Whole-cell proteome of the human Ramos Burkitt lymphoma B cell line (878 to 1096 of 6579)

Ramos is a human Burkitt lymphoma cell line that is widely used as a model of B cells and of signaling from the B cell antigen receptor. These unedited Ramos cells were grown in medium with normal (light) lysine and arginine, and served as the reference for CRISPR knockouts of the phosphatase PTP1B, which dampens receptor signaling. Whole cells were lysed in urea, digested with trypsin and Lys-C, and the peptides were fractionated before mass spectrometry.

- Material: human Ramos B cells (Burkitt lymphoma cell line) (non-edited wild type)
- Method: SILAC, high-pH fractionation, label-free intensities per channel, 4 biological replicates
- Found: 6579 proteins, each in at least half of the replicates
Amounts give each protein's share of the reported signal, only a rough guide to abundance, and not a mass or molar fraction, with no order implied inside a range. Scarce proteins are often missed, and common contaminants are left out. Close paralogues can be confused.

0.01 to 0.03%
- ACAD9
- ACAP1
- AFG3L2
- AGL
- AGR2
- AIMP2
- ALDH18A1
- ALDH5A1
- ALDH9A1
- AP3B1
- ARPC5
- ATM
- BAZ1B
- BOLA2
- BRIX1
- BTK
- CAMK2D
- CAPN1
- CBS
- CCDC47
- CD2AP
- CDV3
- CEBPZ
- CELF1
- CHERP
- CLTA
- CMPK1
- COMT
- COPG2
- COPS3
- COPS6
- CPNE1
- CRKL
- CSNK2A1/CSNK2A3
- CSTF2
- CUL1
- CUL2
- CUL3
- CUL4B
- CYB5R3
- DARS2
- DCXR
- DDT
- DDX27
- DDX39B
- DDX42
- DECR1
- DLST
- DNAJB11
- DNAJC2
- DNAJC8
- DST
- DSTN
- ECHS1
- EHD4
- EIF1
- EIF2B1
- EIF4E
- ELAC2
- ELF1
- ELOB
- ELOC
- EMC1
- EPB41L2
- FDFT1
- FLII
- FUBP3
- GATD3
- GLOD4
- GMFG
- GNL3
- GPD2
- GPS1
- GRPEL1
- GRWD1
- GTPBP4
- HDLBP
- HK2
- HLA-A
- HSPA14
- IARS2
- INPP5D
- IRAG2
- KPNA1
- LBR
- LCK
- LETM1
- LNPEP
- LPXN
- LRRFIP1
- LSS
- LUC7L3
- MAT2B
- MBNL1
- MCCC1
- MCCC2
- MCTS1
- METAP1
- METAP2
- MKI67
- MME
- MOGS
- MRPS22
- MTA2
- MYCBP2
- MYO1E
- MYO6
- NAA10
- NAA50
- NAGK
- NCAPH
- NCKAP1L
- NDUFAB1
- NDUFB10
- NIT2
- NMT1
- NOC2L
- NOL6
- NOP2
- NT5C3A
- NUP133
- NUP214
- NUP50
- NUP54
- NUP98
- OSBP
- OXCT1
- PABPN1
- PAFAH1B2
- PCBP3
- PDAP1
- PFDN2
- PFKL
- PGM1
- PITPNB
- PLEK
- PNN
- POLR2B
- PPIF
- PPM1G
- PPP1CA
- PPP1R2
- PPP1R7
- PPP2CA/PPP2CB
- PPP2R2A
- PRPF40A
- PRRC2C
- PSAP
- PSIP1
- PSMB5
- PSMB7
- PSPC1
- PTCD3
- PUM3
- RAB2A
- RAE1
- RAP1GDS1
- RBM25
- RNH1
- RO60
- RPL34
- RPS6KA1
- SAMHD1
- SCP2
- SCRN1
- SEC22B
- SEC24D
- SF3A2
- SFN
- SHMT1
- SLC25A13
- SLC25A6
- SLIRP
- SMARCA4
- SMARCC1
- SMU1
- SNRNP70
- SNRPG
- SNW1
- SPAG9
- SRP9
- SRPRB
- SRSF11
- SRSF9
- STK24
- STRBP
- STX7
- SUMO2
- SUPT6H
- SYMPK
- SYNE2
- TBC1D4
- TCL1A
- TFAM
- THOC2
- TIPRL
- TOMM40
- TPD52L2
- TRMT112
- TUBB6
- TUBB8/TUBB8B
- TWF2
- UBA5
- UBAP2L
- UBE2K
- UBE2M
- UBE2O
- UBQLN1
- UBXN1
- UCHL5
- UFL1
- UQCRB
- UTP20
- VAPA
- VDAC3
- VWA8
- XPO7
- XPOT
- ZC3HAV1